# SOV1 – Protein SOV1, mitochondrial in Saccharomyces cerevisiae

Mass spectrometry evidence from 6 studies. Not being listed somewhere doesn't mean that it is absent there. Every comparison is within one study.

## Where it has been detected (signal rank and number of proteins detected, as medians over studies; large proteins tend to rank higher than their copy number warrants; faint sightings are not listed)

* cultured cells	#2100 of 4100 (3 studies, 1600 to 2600)

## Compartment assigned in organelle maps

* mitochondrion	yeast cells

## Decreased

* tunicamycin (4 h) vs untreated — wild-type Saccharomyces cerevisiae cells grown in SCD medium — 2x (n=4)

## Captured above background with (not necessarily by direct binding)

* HA-PUB1 WT pull-down vs background control pull-down — anti-HA pull-downs from Saccharomyces cerevisiae cell lysates — 3.5x (n=5)